Mytilus galloprovincialis MGAL_10B088361 Neutral alpha-glucosidase AB

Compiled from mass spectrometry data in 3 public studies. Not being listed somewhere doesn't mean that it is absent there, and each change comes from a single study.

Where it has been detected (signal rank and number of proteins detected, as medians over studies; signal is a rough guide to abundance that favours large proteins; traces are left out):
- oocytes | #74 of 2700 (1 study)
- gill | #650 of 3600 (1 study)
- hemocytes | #690 of 1100 (1 study)